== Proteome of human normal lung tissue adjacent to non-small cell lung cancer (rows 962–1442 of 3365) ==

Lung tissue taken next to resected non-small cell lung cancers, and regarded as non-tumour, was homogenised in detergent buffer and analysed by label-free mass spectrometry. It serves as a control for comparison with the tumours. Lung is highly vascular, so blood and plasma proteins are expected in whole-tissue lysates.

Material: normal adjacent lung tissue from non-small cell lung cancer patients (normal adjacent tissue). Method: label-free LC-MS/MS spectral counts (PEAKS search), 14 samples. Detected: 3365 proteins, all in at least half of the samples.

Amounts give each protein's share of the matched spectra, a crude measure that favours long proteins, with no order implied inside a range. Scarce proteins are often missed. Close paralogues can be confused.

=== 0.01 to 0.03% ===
• ABCD3 [P28288]
• ABCE1 [P61221]
• ABCF1 [Q8NE71]
• ABHD10 [Q9NUJ1]
• ABI3BP [Q7Z7G0]
• ACADSB [P45954]
• ACBD3 [Q9H3P7]
• ACIN1 [Q9UKV3]
• ACOX1 [Q15067]
• ACP1 [P24666]
• ACSF2 [Q96CM8]
• ACSL3 [O95573]
• ACSL5 [Q9ULC5]
• ACTR1B [P42025]
• ADPGK [Q9BRR6]
• ADSL [P30566]
• ADSS2 [P30520]
• AGFG1 [P52594]
• AGL [P35573]
• AIMP2 [Q13155]
• AIP [O00170]
• AKAP13 [Q12802]
• AKR1C1 [Q04828]
• ALDH16A1 [Q8IZ83]
• ALDH3B1 [P43353]
• ANO6 [Q4KMQ2]
• AP1G1 [O43747]
• AP1M1 [Q9BXS5]
• AP3B1 [O00203]
• AP3D1 [O14617]
• API5 [Q9BZZ5]
• APOA2 [P02652]
• APOC1 [P02654]
• AQP1 [P29972]
• ARAP1 [Q96P48]
• ARF1 [P84077]
• ARF3/ARF1 [P61204]
• ARF6 [P62330]
• ARHGEF1 [Q92888]
• ARHGEF12 [Q9NZN5]
• ARL6IP5 [O75915]
• ARL8A [Q96BM9]
• ARL8B [Q9NVJ2]
• ARPC1A [Q92747]
• ASS1 [P00966]
• ATG7 [O95352]
• ATP1B1 [P05026]
• ATP1B3 [P54709]
• ATP5F1C [P36542]
• ATP5MG [O75964]
• ATP5PB [P24539]
• ATP6V0D1 [P61421]
• ATP6V1C1 [P21283]
• ATP6V1E1 [P36543]
• ATRN [O75882]
• ATXN10 [Q9UBB4]
• BASP1 [P80723]
• BDH2 [Q9BUT1]
• BPNT1 [O95861]
• BROX [Q5VW32]
• C1QB [P02746]
• C8G [P07360]
• CA4 [P22748]
• CAB39 [Q9Y376]
• CACNA2D1 [P54289]
• CACYBP [Q9HB71]
• CAD [P27708]
• CALU [O43852]
• CARS1 [P49589]
• CASP1 [P29466]
• CAVIN3 [Q969G5]
• CBX3 [Q13185]
• CCDC22 [O60826]
• CD36 [P16671]
• CD44 [P16070]
• CD5L [O43866]
• CD81 [P60033]
• CD9 [P21926]
• CDC37 [Q16543]
• CDH13 [P55290]
• CDH5 [P33151]
• CFD [P00746]
• CFHR1 [Q03591]
• CFL2 [Q9Y281]
• CKAP5 [Q14008]
• CLC [Q05315]
• CLIC6 [Q96NY7]
• CLIP1 [P30622]
• CNP [P09543]
• CNPY2 [Q9Y2B0]
• CNRIP1 [Q96F85]
• COPE [O14579]
• COPS2 [P61201]
• COPS5 [Q92905]
• CORO1A [P31146]
• CORO1B [Q9BR76]
• CORO1C [Q9ULV4]
• COTL1 [Q14019]
• CPN2 [P22792]
• CPT1A [P50416]
• CPVL [Q9H3G5]
• CSK [P41240]
• CTSG [P08311]
• CTSZ [Q9UBR2]
• CUL2 [Q13617]
• CUL5 [Q93034]
• CYB5B [O43169]
• CYC1 [P08574]
• DAG1 [Q14118]
• DCXR [Q7Z4W1]
• DDI2 [Q5TDH0]
• DDT [P30046]
• DDX19A [Q9NUU7]
• DDX46 [Q7L014]
• DDX5 [P17844]
• DGLUCY [Q7Z3D6]
• DIABLO [Q9NR28]
• DMD [P11532]
• DNAJB11 [Q9UBS4]
• DOCK9 [Q9BZ29]
• DPP4 [P27487]
• DPP7 [Q9UHL4]
• DUSP3 [P51452]
• DYNC1LI1 [Q9Y6G9]
• DYNLL2 [Q96FJ2]
• ECHDC1 [Q9NTX5]
• ECHDC3 [Q96DC8]
• ECPAS [Q5VYK3]
• EFEMP2 [O95967]
• EFHD2 [Q96C19]
• EHBP1L1 [Q8N3D4]
• EHD3 [Q9NZN3]
• EIF3E [P60228]
• EIF3F [O00303]
• EIF3G [O75821]
• EIF3I [Q13347]
• EIF3M [Q7L2H7]
• EIF4A2 [Q14240]
• EIF4E [P06730]
• EIF4G2 [P78344]
• ELANE [P08246]
• ELAVL1 [Q15717]
• ELMO1 [Q92556]
• EMC1 [Q8N766]
• EMILIN1 [Q9Y6C2]
• EML2 [O95834]
• ENAH [Q8N8S7]
• ENDOD1 [O94919]
• ENG [P17813]
• ENPEP [Q07075]
• ENTPD1 [P49961]
• EPCAM [P16422]
• EPS8L2 [Q9H6S3]
• EXOC4 [Q96A65]
• EXOC8 [Q8IYI6]
• F11R [Q9Y624]
• F12 [P00748]
• F13B [P05160]
• FAH [P16930]
• FAM114A1 [Q8IWE2]
• FARSA [Q9Y285]
• FBL [P22087]
• FCHO2 [Q0JRZ9]
• FDPS [P14324]
• FHOD1 [Q9Y613]
• FKBP15 [Q5T1M5]
• FKBP2 [P26885]
• FMNL1 [O95466]
• FUBP3 [Q96I24]
• FUS [P35637]
• FYCO1 [Q9BQS8]
• G3BP1 [Q13283]
• GALK1 [P51570]
• GALM [Q96C23]
• GBP1 [P32455]
• GCA [P28676]
• GET3 [O43681]
• GFPT1 [Q06210]
• GFUS [Q13630]
• GGT5 [P36269]
• GIMAP1 [Q8WWP7]
• GIMAP4 [Q9NUV9]
• GIMAP8 [Q8ND71]
• GIT2 [Q14161]
• GLB1 [P16278]
• GLIPR2 [Q9H4G4]
• GLRX [P35754]
• GMPPB [Q9Y5P6]
• GMPS [P49915]
• GNAI3 [P08754]
• GNB4 [Q9HAV0]
• GOLGB1 [Q14789]
• GORASP2 [Q9H8Y8]
• GPS1 [Q13098]
• GRB2 [P62993]
• GSS [P48637]
• GUCY1B1 [Q02153]
• GYG1 [P46976]
• H1-4 [P10412]
• HAGH [Q16775]
• HARS1 [P12081]
• HBG2 [P69892]
• HCFC1 [P51610]
• HEBP1 [Q9NRV9]
• HEBP2 [Q9Y5Z4]
• HEXA [P06865]
• HIBADH [P31937]
• HIBCH [Q6NVY1]
• HIP1 [O00291]
• HLA-B [P01889]
• HLA-C [P10321]
• HLA-DRB1 [P01911]
• HMGCL [P35914]
• HMOX2 [P30519]
• HNMT [P50135]
• HNRNPD [Q14103]
• HNRNPH2 [P55795]
• HOOK3 [Q86VS8]
• HP1BP3 [Q5SSJ5]
• HPGD [P15428]
• HPR [P00739]
• HSPE1 [P61604]
• HTT [P42858]
• IAH1 [Q2TAA2]
• IDH3A [P50213]
• IDH3B [O43837]
• IFIT1 [P09914]
• IGFALS [P35858]
• IGFBP7 [Q16270]
• IGHV4-61/IGHV4-39/IGHV4-59/… [A0A0C4DH41]
• IGLL5 [B9A064]
• IL16 [Q14005]
• ILVBL [A1L0T0]
• IMPA1 [P29218]
• IPO7 [O95373]
• ITGA2 [P17301]
• ITGA6 [P23229]
• ITGB3 [P05106]
• ITGB5 [P18084]
• ITIH3 [Q06033]
• ITPR1 [Q14643]
• IVD [P26440]
• KPNA4 [O00629]
• KRT2 [P35908]
• LACTB [P83111]
• LAMB1 [P07942]
• LBP [P18428]
• LCN2 [P80188]
• LETM1 [O95202]
• LHPP [Q9H008]
• LLGL2 [Q6P1M3]
• LNPEP [Q9UIQ6]
• LPCAT1 [Q8NF37]
• LRBA [P50851]
• LRRC47 [Q8N1G4]
• LRRC59 [Q96AG4]
• LSP1 [P33241]
• LYZ [P61626]
• MANF [P55145]
• MAP1B [P46821]
• MAP2K2 [P36507]
• MAPRE1 [Q15691]
• MAT2A [P31153]
• MCCC1 [Q96RQ3]
• MCCC2 [Q9HCC0]
• MCU [Q8NE86]
• ME1 [P48163]
• MESD [Q14696]
• MLEC [Q14165]
• MPP1 [Q00013]
• MPRIP [Q6WCQ1]
• MT-CO2 [P00403]
• MTAP [Q13126]
• MTPN [P58546]
• MX1 [P20591]
• MYH14 [Q7Z406]
• NACA [E9PAV3]
• NAP1L1 [P55209]
• NAXE [Q8NCW5]
• NCF2 [P19878]
• NCLN [Q969V3]
• NDRG2 [Q9UN36]
• NDUFA9 [Q16795]
• NDUFS3 [O75489]
• NDUFV1 [P49821]
• NEK9 [Q8TD19]
• NFKB1 [P19838]
• NHERF1 [O14745]
• NHERF2 [Q15599]
• NHLRC2 [Q8NBF2]
• NIPSNAP1 [Q9BPW8]
• NME2 [P22392]
• NNMT [P40261]
• NUCB1 [Q02818]
• NUP155 [O75694]
• OPA1 [O60313]
• OSTF1 [Q92882]
• OXCT1 [P55809]
• OXSR1 [O95747]
• PAFAH1B2 [P68402]
• PAFAH1B3 [Q15102]
• PARP4 [Q9UKK3]
• PCCA [P05165]
• PCCB [P05166]
• PCMT1 [P22061]
• PCOLCE [Q15113]
• PDCD4 [Q53EL6]
• PDGFRB [P09619]
• PDHA1 [P08559]
• PDIA5 [Q14554]
• PDLIM2 [Q96JY6]
• PDLIM3 [Q53GG5]
• PDS5A [Q29RF7]
• PDS5B [Q9NTI5]
• PEA15 [Q15121]
• PFKP [Q01813]
• PHPT1 [Q9NRX4]
• PICALM [Q13492]
• PITHD1 [Q9GZP4]
• PITPNA [Q00169]
• PITRM1 [Q5JRX3]
• PLCD1 [P51178]
• PLEK [P08567]
• PLEKHO2 [Q8TD55]
• PLPBP [O94903]
• POGLUT3 [Q7Z4H8]
• PPBP [P02775]
• PPP1R12A [O14974]
• PPP2R2A [P63151]
• PRKAA1 [Q13131]
• PRKCB/PRKCA [P05771]
• PRKCD [Q05655]
• PRKG1 [Q13976]
• PRMT1 [Q99873]
• PRPF6 [O94906]
• PRPS1 [P60891]
• PRTN3 [P24158]
• PSMA3 [P25788]
• PSMB2 [P49721]
• PSMB3 [P49720]
• PSMB4 [P28070]
• PSMB8 [P28062]
• PSMD10 [O75832]
• PSMD4 [P55036]
• PSMD7 [P51665]
• PSMD8 [P48556]
• PSMF1 [Q92530]
• PTGIS [Q16647]
• PTGR1 [Q14914]
• PTPN1 [P18031]
• PTPN11 [Q06124]
• PUF60 [Q9UHX1]
• PURA [Q00577]
• PXN [P49023]
• PYCARD [Q9ULZ3]
• QDPR [P09417]
• RAB10 [P61026]
• RAB11B [Q15907]
• RAB1A [P62820]
• RAB21 [Q9UL25]
• RAB8A [P61006]
• RAC1 [P63000]
• RAD23A [P54725]
• RAD50 [Q92878]
• RAI14 [Q9P0K7]
• RALA [P11233]
• RAN [P62826]
• RAP2B [P61225]
• RBBP4 [Q09028]
• RBM8A [Q9Y5S9]
• RBP4 [P02753]
• RCC2 [Q9P258]
• RCN1 [Q15293]
• RDH11 [Q8TC12]
• RHOG [P84095]
• RNF213 [Q63HN8]
• RPA1 [P27694]
• RPL10A [P62906]
• RPL12 [P30050]
• RPL15 [P61313]
• RPL3 [P39023]
• RPL30 [P62888]
• RPL6 [Q02878]
• RPL7 [P18124]
• RPL7A [P62424]
• RPS10 [P46783]
• RPS12 [P25398]
• RPS16 [P62249]
• RPS2 [P15880]
• RPS24 [P62847]
• RPS6KA1 [Q15418]
• RPS9 [P46781]
• RRAGC [Q9HB90]
• RUFY1 [Q96T51]
• SAMM50 [Q9Y512]
• SARG [Q9BW04]
• SART3 [Q15020]
• SBDS [Q9Y3A5]
• SCCPDH [Q8NBX0]
• SCEL [O95171]
• SCRN1 [Q12765]
• SDHB [P21912]
• SEC13 [P55735]
• SEPHS1 [P49903]
• SEPTIN10 [Q9P0V9]
• SEPTIN8 [Q92599]
• SERPINA4 [P29622]
• SERPINA7 [P05543]
• SF3A1 [Q15459]
• SF3A3 [Q12874]
• SF3B2 [Q13435]
• SFN [P31947]
• SGCD [Q92629]
• SHTN1 [A0MZ66]
• SKIC8 [Q9GZS3]
• SKP1 [P63208]
• SLC25A12 [O75746]
• SLC27A3 [Q5K4L6]
• SLC44A2 [Q8IWA5]
• SMC1A [Q14683]
• SNAP23 [O00161]
• SNCA [P37840]
• SNRPD1 [P62314]
• SNRPD3 [P62318]
• SNX3 [O60493]
• SNX6 [Q9UNH7]
• SOD3 [P08294]
• SPAG9 [O60271]
• SRI [P30626]
• SRP72 [O76094]
• SRPRB [Q9Y5M8]
• SSR1 [P43307]
• ST13/ST13P4 [P50502]
• STAB1 [Q9NY15]
• STAT5B [P51692]
• STAT6 [P42226]
• STRAP [Q9Y3F4]
• STRN [O43815]
• STT3B [Q8TCJ2]
• STX12 [Q86Y82]
• STXBP1 [P61764]
• SUCLA2 [Q9P2R7]
• SUCLG1 [P53597]
• SWAP70 [Q9UH65]
• SYNE2 [Q8WXH0]
• TACSTD2 [P09758]
• TAP1 [Q03518]
• TAP2 [Q03519]
• TBXAS1 [P24557]
• TCIRG1 [Q13488]
• TES [Q9UGI8]
• TMED10 [P49755]
• TMOD3 [Q9NYL9]
• TMT1A [Q9H8H3]
• TMX3 [Q96JJ7]
• TNC [P24821]
• TOMM70 [O94826]
• TOR1AIP1 [Q5JTV8]
• TP53I3 [Q53FA7]
• TPPP3 [Q9BW30]
• TRIP6 [Q15654]
• TSN [Q15631]
• TST [Q16762]
• TXNL1 [O43396]
• U2AF2 [P26368]
• UBA3 [Q8TBC4]
• UBA5 [Q9GZZ9]
• UBA7 [P41226]
• UBE2O [Q9C0C9]
• UCHL3 [P15374]
• UNC45A [Q9H3U1]
• USP15 [Q9Y4E8]
• VAC14 [Q08AM6]
• VAPA [Q9P0L0]
• VAPB [O95292]
• VPS35L [Q7Z3J2]
• VPS4B [O75351]
• WASF2 [Q9Y6W5]
• WASHC5 [Q12768]
• XPNPEP1 [Q9NQW7]
• XPO7 [Q9UIA9]